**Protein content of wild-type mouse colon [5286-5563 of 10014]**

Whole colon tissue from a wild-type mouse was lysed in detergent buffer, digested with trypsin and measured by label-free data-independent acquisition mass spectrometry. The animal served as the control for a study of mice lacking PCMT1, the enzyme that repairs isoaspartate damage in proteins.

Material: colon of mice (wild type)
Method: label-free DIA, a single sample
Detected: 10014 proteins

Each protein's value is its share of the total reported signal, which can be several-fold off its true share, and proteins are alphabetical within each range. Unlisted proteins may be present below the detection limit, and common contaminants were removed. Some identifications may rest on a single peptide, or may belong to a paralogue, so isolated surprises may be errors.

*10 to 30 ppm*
Abat (4-aminobutyrate aminotransferase, mitochondrial) [P61922]; Abcb10 (ATP-binding cassette sub-family B member 10, mitochondrial) [Q9JI39]; Abcc4 (ATP-binding cassette sub-family C member 4) [E9Q236]; Abcd1 (ATP-binding cassette sub-family D member 1) [P48410]; Abt1 (Activator of basal transcription 1) [Q9QYL7]; Acap2 (Arf-GAP with coiled-coil, ANK repeat and PH domain-containing protein 2) [Q6ZQK5]; Adam9 (Disintegrin and metalloproteinase domain-containing protein 9) [Q61072]; Afap1 (Actin filament-associated protein 1) [Q80YS6]; Aida (Axin interactor, dorsalization-associated protein) [Q8C4Q6]; Ak6 (Adenylate kinase isoenzyme 6) [Q8VCP8]; Amot (Angiomotin) [Q8VHG2]; Anxa13 (Annexin A13) [Q99JG3]; Apip (Methylthioribulose-1-phosphate dehydratase) [Q9WVQ5]; Arhgef25 (Rho guanine nucleotide exchange factor 25) [Q9CWR0]; Arl5a (ADP-ribosylation factor-like protein 5A) [Q80ZU0]; Armh3 (Armadillo-like helical domain-containing protein 3) [Q6PD19]; Arrb2 (Beta-arrestin-2) [Q91YI4]; Asap1 (Arf-GAP with SH3 domain, ANK repeat and PH domain-containing protein 1) [Q9QWY8]; Asb11 (Ankyrin repeat and SOCS box protein 11) [Q9CQ31]; Aspg (60 kDa lysophospholipase) [A0JNU3]; Atf7ip (Activating transcription factor 7-interacting protein 1) [Q7TT18]; Atpaf1 (ATP synthase mitochondrial F1 complex assembly factor 1) [Q811I0]; Atraid (All-trans retinoic acid-induced differentiation factor) [Q6PGD0]; Bckdha (2-oxoisovalerate dehydrogenase subunit alpha, mitochondrial) [P50136]; Bckdhb (2-oxoisovalerate dehydrogenase subunit beta, mitochondrial) [Q6P3A8]; Bcl2l2 (Bcl-2-like protein 2) [P70345]; Bcr (Breakpoint cluster region protein) [Q6PAJ1]; Brd9 (Bromodomain-containing protein 9) [Q3UQU0].
Bsdc1 (BSD domain-containing protein 1) [Q80Y55]; C1orf50 (Uncharacterized protein C1orf50 homolog) [Q5EBG8]; Calcrl (Calcitonin gene-related peptide type 1 receptor) [Q9R1W5]; Cblc (E3 ubiquitin-protein ligase CBL-C) [Q80XL1]; Cc2d1a (Coiled-coil and C2 domain-containing protein 1A) [Q8K1A6]; Ccdc85c (Coiled-coil domain-containing protein 85C) [E9Q6B2]; Ccl6 (C-C motif chemokine 6) [P27784]; Cd300lg (CMRF35-like molecule 9) [Q1ERP8]; Cdca8 (Borealin) [Q8BHX3]; Cdk12 (Cyclin-dependent kinase 12) [Q14AX6]; Cdkal1 (Threonylcarbamoyladenosine tRNA methylthiotransferase) [Q91WE6]; Cdkn2aip (CDKN2A-interacting protein) [Q8BI72]; Cdkn2c (Cyclin-dependent kinase 4 inhibitor C) [Q60772]; Cds2 (Phosphatidate cytidylyltransferase 2) [Q99L43]; Cdx2 (Homeobox protein CDX-2) [P43241]; Ceacam2 (Cell adhesion molecule CEACAM2) [Q925P2]; Chi3l1 (Chitinase-3-like protein 1) [Q61362]; Chl1 (Neural cell adhesion molecule L1-like protein) [P70232]; Ciao3 (Cytosolic iron-sulfur assembly component 3) [Q7TMW6]; Cldn5 (Claudin-5) [O54942]; Clp1 (Polyribonucleotide 5'-hydroxyl-kinase Clp1) [Q99LI9]; Cnot6l (CCR4-NOT transcription complex subunit 6-like) [Q8VEG6]; Cnot7 (CCR4-NOT transcription complex subunit 7) [Q60809]; Cntnap1 (Contactin-associated protein 1) [O54991]; Cox19 (Cytochrome c oxidase assembly protein COX19) [Q8K0C8]; Crat (Carnitine O-acetyltransferase) [P47934]; Creg1 (Protein CREG1) [O88668]; Crot (Peroxisomal carnitine O-octanoyltransferase) [Q9DC50].
Cyp2b19 (Cytochrome P450 2B19) [O55071]; Cyp2j6 (Cytochrome P450 2J6) [O54750]; Dab2ip (Disabled homolog 2-interacting protein) [Q3UHC7]; Daxx (Death domain-associated protein 6) [O35613]; Ddx20 (Probable ATP-dependent RNA helicase DDX20) [Q9JJY4]; Dennd2b (DENN domain-containing protein 2B) [Q924W7]; Deptor (DEP domain-containing mTOR-interacting protein) [Q570Y9]; Dgcr8 (Microprocessor complex subunit DGCR8) [Q9EQM6]; Dhrs13 (Dehydrogenase/reductase SDR family member 13) [Q5SS80]; Dis3l (DIS3-like exonuclease 1) [Q8C0S1]; Dlg2 (Disks large homolog 2) [Q91XM9]; Dmac1 (Distal membrane-arm assembly complex protein 1) [Q9CQ00]; Dnaaf10 (Dynein axonemal assembly factor 10) [Q8BGF3]; Dph1 (2-(3-amino-3-carboxypropyl)histidine synthase subunit 1) [Q5NCQ5]; Dpt (Dermatopontin) [Q9QZZ6]; Dtna (Dystrobrevin alpha) [Q9D2N4]; Dysf (Dysferlin) [Q9ESD7]; E2f4 (Transcription factor E2F4) [Q8R0K9]; Ears2 (Nondiscriminating glutamyl-tRNA synthetase EARS2, mitochondrial) [Q9CXJ1]; Edem2 (ER degradation-enhancing alpha-mannosidase-like protein 2) [Q8BJT9]; Eef1akmt4-Ece2/Eef1akmt4 (EEF1AKMT4-ECE2 readthrough transcript protein) [P0DPD9]; Efr3a (Protein EFR3 homolog A) [Q8BG67]; Ehmt2 (Histone-lysine N-methyltransferase EHMT2) [Q9Z148]; Epb41l4b (Band 4.1-like protein 4B) [Q9JMC8]; Ephb4 (Ephrin type-B receptor 4) [P54761]; Ercc2 (General transcription and DNA repair factor IIH helicase subunit XPD) [O08811]; Ercc4 (DNA repair endonuclease XPF) [Q9QZD4]; Ercc6l (DNA excision repair protein ERCC-6-like) [Q8BHK9].
Erfe (Erythroferrone) [Q6PGN1]; Eri1 (3'-5' exoribonuclease 1) [Q7TMF2]; F13a1 (Coagulation factor XIII A chain) [Q8BH61]; Fam210a (Protein FAM210A) [Q8BGY7]; Fam83e (Protein FAM83E) [Q80XS7]; Fam83h (Protein FAM83H) [Q148V8]; Fem1aa (Protein fem-1 homolog A-A) [Q9Z2G1]; Fibp (Acidic fibroblast growth factor intracellular-binding protein) [Q9JI19]; Fmnl3 (Formin-like protein 3) [Q6ZPF4]; Fnbp1l (Formin-binding protein 1-like) [Q8K012]; Fut11 (GDP-fucose protein O-fucosyltransferase 4) [Q8BHC9]; Gen1 (Flap endonuclease GEN homolog 1) [Q8BMI4]; Gga3 (ADP-ribosylation factor-binding protein GGA3) [Q8BMI3]; Gpld1 (Phosphatidylinositol-glycan-specific phospholipase D) [O70362]; Gpr89 (Golgi pH regulator) [Q8BS95]; Gpt (Alanine aminotransferase 1) [Q8QZR5]; Grp (Gastrin-releasing peptide) [Q8R1I2]; Guf1 (Translation factor Guf1, mitochondrial) [Q8C3X4]; H3c1 (Histone H3.1) [P68433]; Haus7 (HAUS augmin-like complex subunit 7) [Q8BKT8]; Hif1an (Hypoxia-inducible factor 1-alpha inhibitor) [Q8BLR9]; Hoxa13 (Homeobox protein Hox-A13) [Q62424]; Hp (Haptoglobin) [Q61646]; Icam2 (Intercellular adhesion molecule 2) [P35330]; Ifrd1 (Interferon-related developmental regulator 1) [P19182]; Ikbkb (Inhibitor of nuclear factor kappa-B kinase subunit beta) [O88351]; Inhca (Inhibitor of carbonic anhydrase) [Q9DBD0]; Iqsec1 (IQ motif and SEC7 domain-containing protein 1) [Q8R0S2].
Irag1 (Inositol 1,4,5-triphosphate receptor associated 1) [Q9WUX5]; Irf9 (Interferon regulatory factor 9) [Q61179]; Itgb6 (Integrin beta-6) [Q9Z0T9]; Jmjd8 (JmjC domain-containing protein 8) [Q3TA59]; Jun (Transcription factor Jun) [P05627]; Kiaa0319l (Dyslexia-associated protein KIAA0319-like protein) [Q8K135]; Kif21b (Kinesin-like protein KIF21B) [Q9QXL1]; Klf16 (Krueppel-like factor 16) [P58334]; Klhl24 (Kelch-like protein 24) [Q8BRG6]; L3hypdh (Trans-L-3-hydroxyproline dehydratase) [Q9CXA2]; Lama2 (Laminin subunit alpha-2) [Q60675]; Lias (Lipoyl synthase, mitochondrial) [Q99M04]; Limch1 (LIM and calponin homology domains-containing protein 1) [Q3UH68]; Lman2l (VIP36-like protein) [P59481]; Lrrc8a (Volume-regulated anion channel subunit LRRC8A) [Q80WG5]; Maged1 (Melanoma-associated antigen D1) [Q9QYH6]; Man2b2 (Epididymis-specific alpha-mannosidase) [O54782]; Mcrip1 (Mapk-regulated corepressor-interacting protein 1) [Q3UGS4]; Mcrip2 (MAPK regulated corepressor interacting protein 2) [Q9CQB2]; Mcur1 (Mitochondrial calcium uniporter regulator 1) [Q9CXD6]; Med22 (Mediator of RNA polymerase II transcription subunit 22) [Q62276]; Med24 (Mediator of RNA polymerase II transcription subunit 24) [Q99K74]; Med30 (Mediator of RNA polymerase II transcription subunit 30) [Q9CQI9]; Med4 (Mediator of RNA polymerase II transcription subunit 4) [Q9CQA5]; Melk (Maternal embryonic leucine zipper kinase) [Q61846]; Mettl9 (Protein-L-histidine N-pros-methyltransferase) [Q9EPL4]; Mif4gd (MIF4G domain-containing protein) [Q3UBZ5]; Mink1 (Misshapen-like kinase 1) [Q9JM52].
Mkrn1 (E3 ubiquitin-protein ligase makorin-1) [Q9QXP6]; Mlst8 (Target of rapamycin complex subunit LST8) [Q9DCJ1]; Mlxip (MLX-interacting protein) [Q2VPU4]; Mmab (Corrinoid adenosyltransferase MMAB) [Q9D273]; Mmp14 (Matrix metalloproteinase-14) [P53690]; Mpp7 (MAGUK p55 subfamily member 7) [Q8BVD5]; Mrpl34 (Large ribosomal subunit protein bL34m) [Q99N91]; Mrps25 (Small ribosomal subunit protein mS25) [Q9D125]; Myl3 (Myosin light chain 3) [P09542]; Myo19 (Unconventional myosin-XIX) [Q5SV80]; Nadsyn1 (Glutamine-dependent NAD(+) synthetase) [Q711T7]; Naip2 (Baculoviral IAP repeat-containing protein 1b) [Q9QUK4]; Ncapg2 (Condensin-2 complex subunit G2) [Q6DFV1]; Ncaph (Condensin complex subunit 2) [Q8C156]; Ncf4 (Neutrophil cytosol factor 4) [P97369]; Ndc1 (Nucleoporin NDC1) [Q8VCB1]; Ndrg4 (Protein NDRG4) [Q8BTG7]; Negr1 (Neuronal growth regulator 1) [Q80Z24]; Nhp2 (H/ACA ribonucleoprotein complex subunit 2) [Q9CRB2]; Nktr (NK-tumor recognition protein) [P30415]; Nlrc4 (NLR family CARD domain-containing protein 4) [Q3UP24]; Nop9 (Nucleolar protein 9) [Q8BMC4]; Npc1 (NPC intracellular cholesterol transporter 1) [O35604]; Nrbp2 (Nuclear receptor-binding protein 2) [Q91V36]; Numb (Protein numb homolog) [Q9QZS3]; Numbl (Numb-like protein) [O08919]; Orc5 (Origin recognition complex subunit 5) [Q9WUV0]; Otud4 (OTU domain-containing protein 4) [B2RRE7].
Otud6b (Deubiquitinase OTUD6B) [Q8K2H2]; Pacs1 (Phosphofurin acidic cluster sorting protein 1) [Q8K212]; Patl1 (Protein PAT1 homolog 1) [Q3TC46]; Pclaf (PCNA-associated factor) [Q9CQX4]; Pde1b (Dual specificity calcium/calmodulin-dependent 3',5'-cyclic nucleotide phosphodiesterase 1B) [Q01065]; Pdrg1 (p53 and DNA damage-regulated protein 1) [P59048]; Pex3 (Peroxisomal biogenesis factor 3) [Q9QXY9]; Phaf1 (Phagosome assembly factor 1) [Q922R1]; Phf2 (Lysine-specific demethylase PHF2) [Q9WTU0]; Phf6 (PHD finger protein 6) [Q9D4J7]; Phldb1 (Pleckstrin homology-like domain family B member 1) [Q6PDH0]; Phyhd1 (Phytanoyl-CoA dioxygenase domain-containing protein 1) [Q9DB26]; Plekhf2 (Pleckstrin homology domain-containing family F member 2) [Q91WB4]; Plekho2 (Pleckstrin homology domain-containing family O member 2) [Q8K124]; Plk1 (Serine/threonine-protein kinase PLK1) [Q07832]; Plod2 (Procollagen-lysine,2-oxoglutarate 5-dioxygenase 2) [Q9R0B9]; Plscr3 (Phospholipid scramblase 3) [Q9JIZ9]; Pnisr (Arginine/serine-rich protein PNISR) [A2AJT4]; Ppm1h (Protein phosphatase 1H) [Q3UYC0]; Ppp1r10 (Serine/threonine-protein phosphatase 1 regulatory subunit 10) [Q80W00]; Ppp2r2d (Serine/threonine-protein phosphatase 2A 55 kDa regulatory subunit B delta isoform) [Q925E7]; Prkd2 (Serine/threonine-protein kinase D2) [Q8BZ03]; Prnp (Major prion protein) [P04925]; Prom1 (Prominin-1) [O54990]; Psrc1 (Proline/serine-rich coiled-coil protein 1) [Q9D0P7]; Ptp4a1 (Protein tyrosine phosphatase type IVA 1) [Q63739]; Ptprcap (Protein tyrosine phosphatase receptor type C-associated protein) [Q64697]; Ptprn (Receptor-type tyrosine-protein phosphatase-like N) [Q60673].
Pwp1 (Periodic tryptophan protein 1 homolog) [Q99LL5]; Qpctl (Glutaminyl-peptide cyclotransferase-like protein) [Q8BH73]; Rab3ip (Rab-3A-interacting protein) [Q68EF0]; Rabepk (Rab9 effector protein with kelch motifs) [Q8VCH5]; Rabgap1l (Rab GTPase-activating protein 1-like) [A6H6A9]; Rabggtb (Geranylgeranyl transferase type-2 subunit beta) [P53612]; Rcc1l (RCC1-like G exchanging factor-like protein) [Q9CYF5]; Rdh13 (Retinol dehydrogenase 13) [Q8CEE7]; Recql5 (ATP-dependent DNA helicase Q5) [Q8VID5]; Reep1 (Receptor expression-enhancing protein 1) [Q8BGH4]; Reep3 (Receptor expression-enhancing protein 3) [Q99KK1]; Retreg1 (Reticulophagy regulator 1) [Q8VE91]; Rev3l (DNA polymerase zeta catalytic subunit) [Q61493]; Rgl3 (Ral guanine nucleotide dissociation stimulator-like 3) [Q3UYI5]; Rnaseh2c (Ribonuclease H2 subunit C) [Q9CQ18]; Rpap1 (RNA polymerase II-associated protein 1) [Q80TE0]; Rsl24d1 (Probable ribosome biogenesis protein RLP24) [Q99L28]; Rtf2 (Replication termination factor 2) [Q99K95]; Rwdd4 (RWD domain-containing protein 4) [Q9CPR1]; Sap130 (Histone deacetylase complex subunit SAP130) [Q8BIH0]; Sash1 (SAM and SH3 domain-containing protein 1) [P59808]; Sco2 (Protein SCO2 homolog, mitochondrial) [Q8VCL2]; Sec22a (Vesicle-trafficking protein SEC22a) [Q8BH47]; Sel1l3 (Protein sel-1 homolog 3) [Q80TS8]; Sema3b (Semaphorin-3B) [Q62177]; Senp3 (Sentrin-specific protease 3) [Q9EP97]; Setd7 (Histone-lysine N-methyltransferase SETD7) [Q8VHL1]; Sfrp1 (Secreted frizzled-related protein 1) [Q8C4U3].
Sirt5 (NAD-dependent protein deacylase sirtuin-5, mitochondrial) [Q8K2C6]; Slain2 (SLAIN motif-containing protein 2) [Q8CI08]; Smarcb1 (SWI/SNF-related matrix-associated actin-dependent regulator of chromatin subfamily B member 1) [Q9Z0H3]; Snx18 (Sorting nexin-18) [Q91ZR2]; Spout1 (28S rRNA (uridine-N(3))-methyltransferase) [Q3UHX9]; Srgap1 (SLIT-ROBO Rho GTPase-activating protein 1) [Q91Z69]; Stk16 (Serine/threonine-protein kinase 16) [O88697]; Ston2 (Stonin-2) [Q8BZ60]; Sumf2 (Inactive C-alpha-formylglycine-generating enzyme 2) [Q8BPG6]; Supt4h1a/Supt4h1b (Transcription elongation factor SPT4-A) [P63271]; Synrg (Synergin gamma) [Q5SV85]; Tada3 (Transcriptional adapter 3) [Q8R0L9]; Taf10 (Transcription initiation factor TFIID subunit 10) [Q8K0H5]; Taf6 (Transcription initiation factor TFIID subunit 6) [Q62311]; Tarbp2 (RISC-loading complex subunit TARBP2) [P97473]; Tbc1d10b (TBC1 domain family member 10B) [Q8BHL3]; Tecpr1 (Tectonin beta-propeller repeat-containing protein 1) [Q80VP0]; Thap4 (Peroxynitrite isomerase THAP4) [Q6P3Z3]; Thoc7 (THO complex subunit 7 homolog) [Q7TMY4]; Timm17a (Mitochondrial import inner membrane translocase subunit Tim17-A) [Q9Z0V8]; Tinagl1 (Tubulointerstitial nephritis antigen-like) [Q99JR5]; Tk1 (Thymidine kinase, cytosolic) [P04184]; Tm4sf20 (Transmembrane 4 L6 family member 20) [Q9CQY8]; Tmem102 (Transmembrane protein 102) [Q3UPR7]; Tmem164 (Transmembrane protein 164) [Q6PHN7]; Tmem238 (Transmembrane protein 238) [A9JSM3]; Tmem259 (Membralin) [Q8CIV2]; Tmf1 (TATA element modulatory factor) [B9EKI3].
Tnk2 (Activated CDC42 kinase 1) [O54967]; Trappc10 (Trafficking protein particle complex subunit 10) [Q3TLI0]; Trim21 (E3 ubiquitin-protein ligase TRIM21) [Q62191]; Trim24 (Transcription intermediary factor 1-alpha) [Q64127]; Trim26 (Tripartite motif-containing protein 26) [Q99PN3]; Trio (Triple functional domain protein) [Q0KL02]; Trmt1 (tRNA (guanine(26)-N(2))-dimethyltransferase) [Q3TX08]; Trmt1l (tRNA (guanine(27)-N(2))-dimethyltransferase) [A2RSY6]; Tspan13 (Tetraspanin-13) [Q9D8C2]; Tssc4 (U5 small nuclear ribonucleoprotein TSSC4) [Q9JHE7]; Tstd3 (Thiosulfate sulfurtransferase/rhodanese-like domain-containing protein 3) [Q9D0B5]; Ttc19 (Tetratricopeptide repeat protein 19, mitochondrial) [Q8CC21]; Ttc9c (Tetratricopeptide repeat protein 9C) [Q810A3]; Ttk (Dual specificity protein kinase TTK) [P35761]; Ubxn2b (UBX domain-containing protein 2B) [Q0KL01]; Uqcc3 (Ubiquinol-cytochrome-c reductase complex assembly factor 3) [Q8K2T4]; Vcam1 (Vascular cell adhesion protein 1) [P29533]; Virma (Protein virilizer homolog) [A2AIV2]; Vps33a (Vacuolar protein sorting-associated protein 33A) [Q9D2N9]; Wdhd1 (WD repeat and HMG-box DNA-binding protein 1) [P59328]; Wdr48 (WD repeat-containing protein 48) [Q8BH57]; Wdr55 (WD repeat-containing protein 55) [Q9CX97]; Wrnip1 (ATPase WRNIP1) [Q91XU0]; Wtap (Pre-mRNA-splicing regulator WTAP) [Q9ER69]; Zdhhc21 (Palmitoyltransferase ZDHHC21) [Q9D270]; Znf32 (Zinc finger protein 32) [Q80V23].